**Gle1, mRNA export factor GLE1, Mus musculus**

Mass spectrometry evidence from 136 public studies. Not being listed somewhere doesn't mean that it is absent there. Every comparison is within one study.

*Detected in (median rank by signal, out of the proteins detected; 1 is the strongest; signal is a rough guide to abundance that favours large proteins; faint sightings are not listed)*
• ML-1 cells — rank 1400 of 7000 (1 study)
• CGR8 cells — rank 1900 of 6000 (1 study)
• pluripotent stem cells — rank 2200 of 7000 (1 study)
• naive CD4+ T cells — rank 1700 of 4200 (2 studies, 1300 to 2200)
• E0771 cells — rank 2300 of 6000 (1 study)
• Th17 cells — rank 2400 of 6000 (1 study)
• Th2 cells — rank 2700 of 7200 (2 studies, 1900 to 3500)
• B cells — rank 2900 of 7000 (2 studies, 1500 to 4400)
• lymph node T cells — rank 2900 of 7000 (1 study)
• hepatoma cells — rank 3500 of 8600 (1 study)
• activated CD4+ T cells — rank 2500 of 4600 (2 studies, 2200 to 2900)
• MEF cells — rank 2700 of 5100 (1 study)
• Pfa1 cells — rank 2500 of 4100 (1 study)
• spermatogonia — rank 3100 of 5900 (2 studies, 2600 to 3600)
• embryonic stem cells — rank 3000 of 5600 (17 studies, middle half 2600 to 3200)
• cancer-associated fibroblasts — rank 3000 of 5500 (1 study)
• CD8+ T cells — rank 3400 of 6900 (9 studies, middle half 3300 to 3800)
• mini-oocytes — rank 3200 of 6000 (1 study)
• activated splenocytes — rank 2900 of 5000 (1 study)
• activated B cells — rank 3700 of 7800 (2 studies, 3400 to 3900)
• B16-F10 cells — rank 3600 of 7400 (1 study)
• spermatocytes — rank 3600 of 7000 (1 study)
• testis — rank 4000 of 8400 (3 studies, 3500 to 4100)
• cortical neurons — rank 3200 of 5200 (2 studies, 2700 to 3600)
• brain endothelial cells — rank 3300 of 5500 (1 study)
• embryonic fibroblasts — rank 3700 of 6700 (11 studies, middle half 3300 to 4500)
• lung adenocarcinoma cells — rank 3300 of 5500 (1 study)
• astrocytes — rank 3700 of 6800 (2 studies, 3000 to 4400)
• podocytes — rank 3900 of 7400 (1 study)
• glomeruli — rank 4500 of 9700 (1 study)
• bone marrow-derived macrophages — rank 4000 of 7800 (1 study)
• spinal cord neural stem cells — rank 3400 of 5400 (1 study)
• kidney — rank 4000 of 7400 (3 studies, 2900 to 6800)
• Neuro-2a cells — rank 3900 of 7200 (2 studies, 3800 to 4000)
• T cells — rank 3800 of 6800 (2 studies, 3700 to 3900)
• BV-2 cells — rank 3900 of 7100 (2 studies, 3400 to 4400)
• embryo head — rank 4000 of 7400 (1 study)
• blood progenitor cells — rank 4200 of 8300 (1 study)
• gastruloids — rank 3300 of 5000 (1 study)
• hematopoietic progenitor cells — rank 3800 of 6600 (1 study)
• CD4+ T cells — rank 3900 of 7100 (5 studies, 1900 to 4600)
• lung — rank 3600 of 5700 (2 studies, 3200 to 3900)
• cytotoxic T cells — rank 3900 of 6800 (3 studies, 3800 to 3900)
• embryo — rank 3500 of 5400 (2 studies, 3300 to 3700)
• cortical neurons (Mus musculus with West Nile virus) — rank 3400 of 4800 (1 study)
• fibroblasts — rank 4400 of 7900 (1 study)
• macrophages — rank 3700 of 5500 (2 studies)
• primary myoblasts — rank 3900 of 6000 (1 study)
• hepatocytes — rank 4200 of 7100 (2 studies, 4100 to 4400)
• NIH-3T3 cells — rank 4200 of 6800 (2 studies, 4100 to 4200)
• colon epithelial cells — rank 4300 of 7300 (2 studies, 4200 to 4500)
• head — rank 4000 of 5800 (1 study)
• immortalized bone marrow-derived macrophages — rank 4100 of 6300 (1 study)
• liver — rank 4400 of 7200 (8 studies, middle half 4000 to 4900)
• IMG microglial cells — rank 4600 of 7700 (2 studies, 4500 to 4700)
• microglia — rank 4400 of 7000 (3 studies, 3700 to 4800)
• somites — rank 4600 of 7500 (1 study)
• anterior presomitic mesoderm — rank 4700 of 7500 (1 study)
• C2C12 cells — rank 4600 of 7200 (1 study)
• RAW264.7 cells — rank 4300 of 6200 (1 study)
• colon epithelium (Mus musculus with Citrobacter rodentium) — rank 4400 of 6300 (1 study)
• intestinal epithelial cells — rank 4700 of 7300 (1 study)
• round spermatids — rank 4600 of 7000 (1 study)
• MutuDC cells — rank 4500 of 6400 (1 study)
• forebrain — rank 4900 of 7600 (1 study)
• posterior presomitic mesoderm — rank 4900 of 7400 (1 study)
• retina — rank 5000 of 7700 (1 study)
• thymus — rank 5100 of 7900 (2 studies, 5000 to 5200)
• spleen — rank 5600 of 8600 (2 studies, 5000 to 6200)
• MIN6 cells — rank 5600 of 8300 (1 study)
• primary neurons — rank 5900 of 9200 (1 study)
• spinal cord macrophages — rank 5700 of 8400 (1 study)
• brain — rank 7200 of 11000 (1 study)

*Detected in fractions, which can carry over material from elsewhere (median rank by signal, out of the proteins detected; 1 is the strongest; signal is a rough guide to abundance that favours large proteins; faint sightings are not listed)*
• pluripotent stem cells, chromatin — rank 650 of 5600 (1 study)
• C2C12 cells, nucleus — rank 1000 of 5800 (1 study)
• embryonic stem cells, nucleus — rank 1000 of 4900 (2 studies, 590 to 1500)
• brain, pericentric heterochromatin — rank 790 of 2800 (1 study)

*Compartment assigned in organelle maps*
• nucleus — liver

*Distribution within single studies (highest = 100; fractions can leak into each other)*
• microglia 100, BV-2 cells 70, cultured microglia 3
• fractions of neural stem cells: nucleus 100, whole 34, cytosol 11

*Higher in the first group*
• B cells purified from lymph nodes of adult C57BL/6 mice; anti-IgM + anti-CD40 (40 h) vs naive: 1.7x (n=3)
• B cells purified from lymph nodes of adult C57BL/6 mice; anti-IgM + anti-CD40 + IL-4 (40 h) vs naive: 1.7x (n=3)
• B cells purified from lymph nodes of adult C57BL/6 mice; anti-IgM + IL-4 (40 h) vs naive: 1.7x (n=3)
• membrane fraction of bone marrow cells from INR leukemic mice cultured ex vivo; methyl beta-cyclodextrin (6 h) vs vehicle: 1.6x (n=3)
• CD8 T cells from spleen of mice; Ant2 knockout vs wild type: quantified only in Ant2 knockout (n=5)
• mouse embryonic fibroblasts and early iPSC colonies during reprogramming with Yamanaka factors; CYLD-deficient vs wild-type, day 3 of reprogramming: 1.5x (n=3)
• mouse embryonic fibroblasts and early iPSC colonies during reprogramming with Yamanaka factors; CYLD-deficient vs wild-type, day 4 of reprogramming: 2.1x (n=3)
• immortalized mouse macrophages (wild type); LPS (6 h) vs untreated: 14x (n=3)
• immortalized mouse macrophages (wild type); LPS (24 h) vs untreated: 11x (n=3)
• immortalized mouse macrophages with CRISPR MARCKS knockout; LPS (6 h) vs untreated, in MARCKS knockout cells: 16x (n=3)
• immortalized mouse macrophages with CRISPR MARCKS knockout; LPS (24 h) vs untreated, in MARCKS knockout cells: 8.8x (n=3)
• oocyte-like cells (mini-oocytes) induced in culture from mouse embryonic stem cells vs fully grown oocytes collected from ovaries of mice; 8F mini-oocytes (day 21) vs in vivo fully grown oocytes: 1.7x (n=3)
• oocytes isolated from mouse ovaries; postnatal day 5 vs day 2: 2.4x (n=6)

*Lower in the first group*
• kidney of C57BL/6J mice; 4 weeks vs 1 week of age: 1.6x (n=10)
• cultured primary mouse mast cells; IgE, IL-4 and IL-33 vs untreated: 1.8x (n=4)
• sorted male germ cells from mouse testis; round spermatids vs late diplotene spermatocytes: 1.5x (n=3)

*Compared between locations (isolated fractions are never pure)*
• mouse neural stem cells; nucleus vs whole cell input: 2.9x higher (n=4)
• mouse neural stem cells; nucleus vs cytosol: 8.8x higher (n=4)

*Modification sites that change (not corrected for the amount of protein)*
• S104 phosphorylation (Q8R322): mouse Ba/F3 pro-B cells expressing JAK2; JAK2 V617F vs wild-type JAK2, both untreated: 6.1x higher (n=4)
• S104 phosphorylation (Q8R322): ULK1/ULK2 double knockout mouse embryonic fibroblasts; human ULK1 re-expression vs vector control, both starved in HBSS: 1.9x lower (n=5)
• S352 phosphorylation (Q8R322): mouse Ba/F3 pro-B cells expressing JAK2; ruxolitinib and EPO vs EPO alone, wild-type JAK2: 5.3x lower (n=4)
• S370 phosphorylation (Q8R322): Erk1-knockout, Erk2-null mouse embryonic stem cells expressing analogue-sensitive Erk2 Q103A and inducible cRAF-ErT2; 4OHT induction of cRAF-ErT2 (2 h) vs non-induced, both with DMSO: 1.3x higher (n=3)